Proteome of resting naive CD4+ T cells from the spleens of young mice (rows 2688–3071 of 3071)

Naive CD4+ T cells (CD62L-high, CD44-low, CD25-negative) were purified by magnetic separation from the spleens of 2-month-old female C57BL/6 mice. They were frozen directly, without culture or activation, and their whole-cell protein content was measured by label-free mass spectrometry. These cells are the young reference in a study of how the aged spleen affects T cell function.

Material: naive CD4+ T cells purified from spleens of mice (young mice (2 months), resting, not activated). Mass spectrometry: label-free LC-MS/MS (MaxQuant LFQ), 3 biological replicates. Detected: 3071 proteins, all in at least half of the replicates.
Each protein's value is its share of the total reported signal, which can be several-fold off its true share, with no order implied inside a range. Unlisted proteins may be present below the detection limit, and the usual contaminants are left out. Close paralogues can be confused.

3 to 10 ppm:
Aamp (Angio-associated migratory cell protein); Abcf3 (ATP-binding cassette sub-family F member 3); Abhd11 (sn-1-specific diacylglycerol lipase ABHD11); Abhd14b (Putative protein-lysine deacylase ABHD14B); Acap2 (Arf-GAP with coiled-coil, ANK repeat and PH domain-containing protein 2); Acp3 (Prostatic acid phosphatase); Acp6 (Lysophosphatidic acid phosphatase type 6); Acsl4 (Long-chain-fatty-acid--CoA ligase 4); Adar (Double-stranded RNA-specific adenosine deaminase); Adi1 (Acireductone dioxygenase); Akna (Microtubule organization protein AKNA); Aldh1b1 (Aldehyde dehydrogenase X, mitochondrial); Alg5 (Dolichyl-phosphate beta-glucosyltransferase); Alkbh5 (RNA demethylase ALKBH5); Amdhd2 (N-acetylglucosamine-6-phosphate deacetylase); Ank1 (Ankyrin-1); Ankrd13a (Ankyrin repeat domain-containing protein 13A); Ap1s1 (AP-1 complex subunit sigma-1A); Ap3m1 (AP-3 complex subunit mu-1); Ap3s1 (AP-3 complex subunit sigma-1); Apobec3 (DNA dC->dU-editing enzyme APOBEC-3); Araf (Serine/threonine-protein kinase A-Raf); Arl2 (ADP-ribosylation factor-like protein 2); Armt1 (Damage-control phosphatase ARMT1); As3mt (Arsenite methyltransferase).
Atp6v1d (V-type proton ATPase subunit D); Auh (Methylglutaconyl-CoA hydratase, mitochondrial); Aup1 (Lipid droplet-regulating VLDL assembly factor AUP1); Bud23 (18S rRNA (guanine-N(7))-methyltransferase); Ca2 (Carbonic anhydrase 2); Carm1 (Histone-arginine methyltransferase CARM1); Ccdc86 (Coiled-coil domain-containing protein 86); Ccnt1 (Cyclin-T1); Cd28 (T-cell-specific surface glycoprotein CD28); Cdk7 (Cyclin-dependent kinase 7); Cebpz (CCAAT/enhancer-binding protein zeta); Champ1 (Chromosome alignment-maintaining phosphoprotein 1); Chchd4 (Mitochondrial intermembrane space import and assembly protein 40); Ciao2b (Cytosolic iron-sulfur assembly component 2B); Clk3 (Dual specificity protein kinase CLK3); Clpx (ATP-dependent clpX-like chaperone, mitochondrial); Cmss1 (Protein CMSS1); Cmtm6 (CKLF-like MARVEL transmembrane domain-containing protein 6); Cnot7 (CCR4-NOT transcription complex subunit 7); Coa3 (Cytochrome c oxidase assembly factor 3 homolog, mitochondrial); Coasy (Bifunctional coenzyme A synthase); Cox17 (Cytochrome c oxidase copper chaperone); Cpox (Oxygen-dependent coproporphyrinogen-III oxidase, mitochondrial); Cutc (Copper homeostasis protein cutC homolog); Dcaf7 (DDB1- and CUL4-associated factor 7).
Ddx24 (ATP-dependent RNA helicase DDX24); Ddx31 (ATP-dependent DNA helicase DDX31); Ddx49 (Probable ATP-dependent RNA helicase DDX49); Dglucy (D-glutamate cyclase, mitochondrial); Dhx16 (DEAH (Asp-Glu-Ala-His) box polypeptide 16 OS); Dhx30 (ATP-dependent RNA helicase DHX30); Dmap1 (DNA methyltransferase 1-associated protein 1); Dut (Deoxyuridine 5'-triphosphate nucleotidohydrolase); Ech1 (Delta(3,5)-Delta(2,4)-dienoyl-CoA isomerase, mitochondrial); Eci2 (Enoyl-CoA delta isomerase 2); Ehd4 (EH domain-containing protein 4); Elmo2 (Engulfment and cell motility protein 2); Eloa (Elongin-A); Emc8 (ER membrane protein complex subunit 8); Endog (Endonuclease G, mitochondrial); Engase (Cytosolic endo-beta-N-acetylglucosaminidase); Exoc2 (Exocyst complex component 2); Exoc4 (Exocyst complex component 4); Exoc5 (Exocyst complex component 5); Exoc8 (Exocyst complex component 8); Ezh2 (Histone-lysine N-methyltransferase EZH2); Fam98a (Protein FAM98A); Fga (Fibrinogen alpha chain); Fhl3 (Four and a half LIM domains protein 3); Flad1 (FAD synthase).
Fxn (Frataxin, mitochondrial); Gabpb1 (GA-binding protein subunit beta-1); Gak (Cyclin-G-associated kinase); Galt (Galactose-1-phosphate uridylyltransferase); Gbe1 (1,4-alpha-glucan-branching enzyme); Gcdh (Glutaryl-CoA dehydrogenase, mitochondrial); Gclc (Glutamate--cysteine ligase catalytic subunit); Gfm1 (Elongation factor G, mitochondrial); Ggact (Gamma-glutamylaminecyclotransferase); Glb1 (Beta-galactosidase); Gmds (GDP-mannose 4,6 dehydratase); Gmip (GEM-interacting protein); Gng2 (Guanine nucleotide-binding protein G(I)/G(S)/G(O) subunit gamma-2); Gnl1 (Guanine nucleotide-binding protein-like 1); Gnl2 (Nucleolar GTP-binding protein 2); Gosr2 (Golgi SNAP receptor complex member 2); Gpaa1 (GPI-anchor transamidase component GPAA1); Gsdmd (Gasdermin-D); Gstk1 (Glutathione S-transferase kappa 1); Gtf2h4 (General transcription factor IIH subunit 4); Gtf3c5 (General transcription factor 3C polypeptide 5); Gyg1 (Glycogenin-1); Hectd1 (E3 ubiquitin-protein ligase HECTD1); Helb (DNA helicase B); Htra2 (Serine protease HTRA2, mitochondrial).
Ifrd2 (Interferon-related developmental regulator 2); Igf2r (Cation-independent mannose-6-phosphate receptor); Iigp1 (Interferon-inducible GTPase 1); Ilvbl (2-hydroxyacyl-CoA lyase 2); Impa2 (Inositol monophosphatase 2); Ints11 (Integrator complex subunit 11); Ints2 (Integrator complex subunit 2); Ints5 (Integrator complex subunit 5); Ints6 (Integrator complex subunit 6); Isg20 (Interferon-stimulated gene 20 kDa protein); Itk (Tyrosine-protein kinase ITK/TSK); Itpr2 (Inositol 1,4,5-trisphosphate-gated calcium channel ITPR2); Itprip (Inositol 1,4,5-trisphosphate receptor-interacting protein); Jak3 (Tyrosine-protein kinase JAK3); Lactb2 (Endoribonuclease LACTB2); Lamp2 (Lysosome-associated membrane glycoprotein 2); Lcmt1 (Leucine carboxyl methyltransferase 1 OS); Ldah (Lipid droplet-associated hydrolase); Lonp2 (Lon protease homolog 2, peroxisomal); Lrrc8c (Volume-regulated anion channel subunit LRRC8C); LRWD1 (Leucine-rich repeat and WD repeat-containing protein 1); Ly75 (Lymphocyte antigen 75); Mad2l1 (Mitotic spindle assembly checkpoint protein MAD2A); Magt1 (Dolichyl-diphosphooligosaccharide--protein glycosyltransferase subunit MAGT1); Manba (Beta-mannosidase).
Mcl1 (Induced myeloid leukemia cell differentiation protein Mcl-1 homolog); Mcrip1 (Mapk-regulated corepressor-interacting protein 1); Mcu (Calcium uniporter protein, mitochondrial); Mdc1 (Mediator of DNA damage checkpoint protein 1); Mecr (Enoyl-[acyl-carrier-protein] reductase, mitochondrial); Mepce (7SK snRNA methylphosphate capping enzyme); Mff (Mitochondrial fission factor); Mmtag2 (Multiple myeloma tumor-associated protein 2 homolog); Mnat1 (CDK-activating kinase assembly factor MAT1); Mob3a (MOB kinase activator 3A); Mpc2 (Mitochondrial pyruvate carrier 2); Mphosph10 (U3 small nucleolar ribonucleoprotein protein MPP10); Mre11 (Double-strand break repair protein MRE11); Mrpl15 (Large ribosomal subunit protein uL15m); Mrpl23 (Large ribosomal subunit protein uL23m); Mrpl4 (Large ribosomal subunit protein uL4m); Mrps11 (Small ribosomal subunit protein uS11m); Mrps2 (Small ribosomal subunit protein uS2m); Mrps22 (Small ribosomal subunit protein mS22); Mrps7 (Small ribosomal subunit protein uS7m); Mta1 (Metastasis-associated protein MTA1); Mtnd4 (NADH-ubiquinone oxidoreductase chain 4); Myo1f (Unconventional myosin-If); Mzb1 (Marginal zone B- and B1-cell-specific protein); Naa25 (N-alpha-acetyltransferase 25, NatB auxiliary subunit).
Nat2 (Arylamine N-acetyltransferase 2); Naxd (ATP-dependent (S)-NAD(P)H-hydrate dehydratase); Ncapd2 (Condensin complex subunit 1); Ncapg (Cnd3 domain-containing protein OS); Nck1 (SH2/SH3 adapter protein Nck1); Nhlrc2 (NHL repeat-containing protein 2); Nisch (Nischarin); Nmd3 (60S ribosomal export protein NMD3); Noc4l (Nucleolar complex protein 4 homolog); Nol10 (Nucleolar protein 10); Nol9 (Polynucleotide 5'-hydroxyl-kinase NOL9); Nomo1 (BOS complex subunit NOMO1); Nsa2 (Ribosome biogenesis protein NSA2 homolog); Nsun5 (28S rRNA (cytosine-C(5))-methyltransferase); Nt5c3a (Cytosolic 5'-nucleotidase 3A); Ntmt1 (N-terminal Xaa-Pro-Lys N-methyltransferase 1); Nudt2 (Bis(5'-nucleosyl)-tetraphosphatase [asymmetrical]); Nup58 (Nucleoporin p58/p45); Oga (Protein O-GlcNAcase); P10404 (MLV-related proviral Env polyprotein); Pabpc4 (Polyadenylate-binding protein OS); Pam16 (Mitochondrial import inner membrane translocase subunit TIM16); Pdpk1 (3-phosphoinositide-dependent protein kinase 1); Pf4 (Platelet factor 4); Phf1 (PHD finger protein 1).
Pigk (GPI-anchor transamidase); Pigu (GPI-anchor transamidase component PIGU); Pip4k2b (Phosphatidylinositol 5-phosphate 4-kinase type-2 beta); Pitpnc1 (Cytoplasmic phosphatidylinositol transfer protein 1); Plaat3 (Phospholipase A and acyltransferase 3); Plek (Pleckstrin); Pno1 (RNA-binding protein PNO1); Pola2 (DNA polymerase alpha subunit B); Pold2 (DNA polymerase delta subunit 2); Polr1a (DNA-directed RNA polymerase I subunit RPA1); Pop1 (Processing of 1, ribonuclease P/MRP family, (S. cerevisiae) OS); Pou2f3 (POU domain, class 2, transcription factor 3); Ppox (Protoporphyrinogen oxidase); Ppp1r10 (Serine/threonine-protein phosphatase 1 regulatory subunit 10); Ppwd1 (Peptidylprolyl isomerase domain and WD repeat-containing protein 1); Prex1 (Phosphatidylinositol 3,4,5-trisphosphate-dependent Rac exchanger 1 protein); Prrc1 (Protein PRRC1); Psmg2 (Proteasome assembly chaperone 2); Ptges2 (Prostaglandin E synthase 2); Qtrt2 (Queuine tRNA-ribosyltransferase accessory subunit 2); Rabggta (Geranylgeranyl transferase type-2 subunit alpha); Rbbp6 (E3 ubiquitin-protein ligase RBBP6); Rbm19 (Probable RNA-binding protein 19); Rcor1 (REST corepressor 1); Rexo4 (RNA exonuclease 4).
Rfc3 (Replication factor C subunit 3); Rfc4 (Replication factor C subunit 4); Ric8a (Chaperone Ric-8A); Rnaseh2b (Ribonuclease H2 subunit B); Rpap3 (RNA polymerase II-associated protein 3); Rpe (Ribulose-phosphate 3-epimerase); Rpf2 (Ribosome production factor 2 homolog); Rrp15 (RRP15-like protein); Rrp1b (Ribosomal RNA processing protein 1 homolog B); Rrp8 (Ribosomal RNA-processing protein 8); Rtf2 (Replication termination factor 2); Runx3 (Runt-related transcription factor 3); Sap30bp (SAP30-binding protein); Sbf1 (Myotubularin-related protein 5); Scaf1 (Splicing factor, arginine/serine-rich 19); Selenot (Thioredoxin reductase-like selenoprotein T); Senp3 (Sentrin-specific protease 3); Serpinb6b (SERPIN domain-containing protein OS); Setd1a (Histone-lysine N-methyltransferase SETD1A); Setd7 (Histone-lysine N-methyltransferase SETD7); Sh2d2a (SH2 domain-containing protein 2A); Shc1 (SHC-transforming protein 1); Slc16a1 (Monocarboxylate transporter 1); Slc25a24 (Mitochondrial adenyl nucleotide antiporter SLC25A24); Slc2a1 (Solute carrier family 2, facilitated glucose transporter member 1).
Smarcd1 (SWI/SNF-related matrix-associated actin-dependent regulator of chromatin subfamily D member 1); Snx27 (Sorting nexin-27); Srbd1 (S1 RNA-binding domain-containing protein 1); Strip1 (Striatin-interacting protein 1); Stub1 (E3 ubiquitin-protein ligase CHIP); Supv3l1 (ATP-dependent RNA helicase SUPV3L1, mitochondrial); Taf4 (TAFH domain-containing protein OS); Taf9 (Transcription initiation factor TFIID subunit 9); Tapbpl (Tapasin-related protein); Tars2 (Threonine--tRNA ligase, mitochondrial); Tbcd (Tubulin-specific chaperone D); Tbce (Tubulin-specific chaperone E); Terf2ip (Telomeric repeat-binding factor 2-interacting protein 1); Thada (tRNA (32-2'-O)-methyltransferase regulator THADA); Them6 (Protein THEM6); Thoc3 (THO complex subunit 3); Timm23 (Mitochondrial import inner membrane translocase subunit Tim23); Tmem209 (Transmembrane protein 209); Tmppe (Metallophos domain-containing protein OS); Tnip1 (TNFAIP3-interacting protein 1); Tollip (Toll-interacting protein); Trac (T-cell receptor alpha chain constant); Trim33 (E3 ubiquitin-protein ligase TRIM33); Trmt6 (tRNA (adenine(58)-N(1))-methyltransferase non-catalytic subunit TRM6); Tsr2 (Pre-rRNA-processing protein TSR2 homolog).
Txndc9 (Thioredoxin domain-containing protein 9); Ubp1 (Upstream-binding protein 1); Unc119b (Protein unc-119 homolog B); Unc45a (Protein unc-45 homolog A); Usp47 (Ubiquitin carboxyl-terminal hydrolase 47); Utp25 (U3 small nucleolar RNA-associated protein 25 homolog); Utp6 (U3 small nucleolar RNA-associated protein 6 homolog); Vma22 (Vacuolar ATPase assembly protein VMA22); Vti1b (Vesicle transport through interaction with t-SNAREs homolog 1B); Wdr74 (WD repeat-containing protein 74); Wrnip1 (ATPase WRNIP1); Xrn1 (5'-3' exoribonuclease 1); Yme1l1 (ATP-dependent zinc metalloprotease YME1L1); Znf148 (Zinc finger protein 148); Znf622 (Cytoplasmic 60S subunit biogenesis factor ZNF622); Znf638 (Zinc finger protein 638).

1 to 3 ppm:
Aacs (Acetoacetyl-CoA synthetase); Abhd12 (Lysophosphatidylserine lipase ABHD12); Abraxas2 (BRISC complex subunit Abraxas 2); Agpat3 (1-acyl-sn-glycerol-3-phosphate acyltransferase gamma); Agps (Alkyldihydroxyacetonephosphate synthase, peroxisomal); Apom (Apolipoprotein M); Arfrp1 (ADP-ribosylation factor-related protein 1); Armc6 (Armadillo repeat-containing protein 6); Carnmt1 (Carnosine N-methyltransferase); Cc2d1a (Coiled-coil and C2 domain-containing protein 1A); Cd1d1 (Antigen-presenting glycoprotein CD1d1); Cdc123 (Translation initiation factor eIF2 assembly protein); Cdc23 (Cell division cycle protein 23 homolog); Cdk17 (Cyclin-dependent kinase 17); Chmp3 (Charged multivesicular body protein 3); Clptm1 (Putative lipid scramblase CLPTM1); Csnk1d (Casein kinase I isoform delta); Cytip (Cytohesin-interacting protein); Dctn5 (Dynactin subunit 5).
Ddx50 (ATP-dependent RNA helicase DDX50); Dhrs7b (Dehydrogenase/reductase SDR family member 7B); Dhx29 (ATP-dependent RNA helicase DHX29); Dnmt3a (DNA (cytosine-5)-methyltransferase 3A); Eif1a (Eukaryotic translation initiation factor 1A); Eif4e2 (Eukaryotic translation initiation factor 4E type 2); Eif4g3 (Eukaryotic translation initiation factor 4 gamma 3); Ercc4 (DNA repair endonuclease XPF); Exoc6 (Exocyst complex component 6); Exoc7 (Exocyst complex component 7); Exog (Nuclease EXOG, mitochondrial); Eya3 (Protein phosphatase EYA3); Faim (Fas apoptotic inhibitory molecule 1); Far1 (Fatty acyl-CoA reductase 1); Fbxo22 (F-box only protein 22); Gbf1 (Golgi-specific brefeldin A-resistance guanine nucleotide exchange factor 1); Gm7075 (RING-type domain-containing protein OS); Gramd4 (GRAM domain-containing protein 4); Gsto1 (Glutathione S-transferase omega-1).
Gtf2e1 (General transcription factor IIE subunit 1); Gtf3c2 (General transcription factor 3C polypeptide 2); Gtf3c4 (General transcription factor 3C polypeptide 4); Hat1 (Histone acetyltransferase type B catalytic subunit); Heatr3 (HEAT repeat-containing protein 3); Helz2 (3'-5' exoribonuclease HELZ2); Hgsnat (Heparan-alpha-glucosaminide N-acetyltransferase); Ighm (Immunoglobulin heavy constant mu); Irf2bp1 (Interferon regulatory factor 2-binding protein 1); Iscu (Iron-sulfur cluster assembly enzyme ISCU); Itga4 (Integrin alpha-4); Junb (Transcription factor JunB); Kctd12 (BTB/POZ domain-containing protein KCTD12); Klc1 (Kinesin light chain 1); Lig1 (DNA ligase 1); Map4k1 (Mitogen-activated protein kinase kinase kinase kinase 1); Med30 (Mediator of RNA polymerase II transcription subunit 30); MGI:2138299 (Ashwin); Mrpl16 (Large ribosomal subunit protein uL16m).
Mrpl19 (Large ribosomal subunit protein bL19m); Mrpl21 (Large ribosomal subunit protein bL21m); Mrpl45 (Large ribosomal subunit protein mL45); Mrps15 (Small ribosomal subunit protein uS15m); Mrps17 (Small ribosomal subunit protein uS17m); Mrps18b (Small ribosomal subunit protein mS40); Mrps35 (Small ribosomal subunit protein mS35); Mthfd2 (Bifunctional methylenetetrahydrofolate dehydrogenase/cyclohydrolase, mitochondrial); Mycbp (c-Myc-binding protein); Naa40 (N-alpha-acetyltransferase 40); Ncdn (Neurochondrin); Nelfb (Negative elongation factor B); Noc3l (Nucleolar complex protein 3 homolog); Nop53 (Ribosome biogenesis protein NOP53); Otud6b (Deubiquitinase OTUD6B); P06344 (H-2 class II histocompatibility antigen, A-U beta chain); Pde2a (cGMP-dependent 3',5'-cyclic phosphodiesterase); Pgm3 (Phosphoacetylglucosamine mutase); Phax (Phosphorylated adapter RNA export protein).
Prpf18 (Pre-mRNA-splicing factor 18); Psmg3 (Proteasome assembly chaperone 3); Pum1 (Pumilio homolog 1); Rabep2 (Rab GTPase-binding effector protein 2); Rars2 (Probable arginine--tRNA ligase, mitochondrial); Reps1 (RalBP1-associated Eps domain-containing protein 1); Rnf20 (E3 ubiquitin-protein ligase BRE1A); Rpp25l (Ribonuclease P protein subunit p25-like protein); S100a9 (Protein S100-A9); Sec61g (Protein transport protein Sec61 subunit gamma); Slc7a6os (Probable RNA polymerase II nuclear localization protein SLC7A6OS); Smyd3 (Histone-lysine N-methyltransferase SMYD3); Soat1 (Sterol O-acyltransferase 1); Srd5a3 (Polyprenal reductase); Tbc1d13 (TBC1 domain family member 13); Tbk1 (Serine/threonine-protein kinase TBK1); Tbl2 (Transducin beta-like protein 2); Tbpl1 (TATA box-binding protein-like 1); Tfrc (Transferrin receptor protein 1).
Tm9sf4 (Transmembrane 9 superfamily member 4); Trmt1 (tRNA (guanine(26)-N(2))-dimethyltransferase); Trmt2a (tRNA (uracil-5-)-methyltransferase homolog A); Ttc5 (Tetratricopeptide repeat protein 5); Txlna (Alpha-taxilin); Ube2o ((E3-independent) E2 ubiquitin-conjugating enzyme UBE2O); Ubr7 (Putative E3 ubiquitin-protein ligase UBR7); Uhrf1 (E3 ubiquitin-protein ligase UHRF1); Urb1 (Nucleolar pre-ribosomal-associated protein 1); Vps45 (Vacuolar protein sorting-associated protein 45); Wdr70 (WD repeat-containing protein 70); Xpo6 (Exportin-6); Xpot (Exportin-T); Yars2 (Tyrosine--tRNA ligase, mitochondrial); Zc3h12d (Probable ribonuclease ZC3H12D); Zmiz2 (Zinc finger MIZ domain-containing protein 2); Zw10 (Centromere/kinetochore protein zw10 homolog).

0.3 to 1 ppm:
Brat1 (Integrator complex assembly factor BRAT1); Hirip3 (HIRA-interacting protein 3); Igkc (Immunoglobulin kappa constant); Mon2 (Protein MON2 homolog); Rxra (Retinoic acid receptor RXR-alpha); Wdr73 (Integrator complex assembly factor WDR73).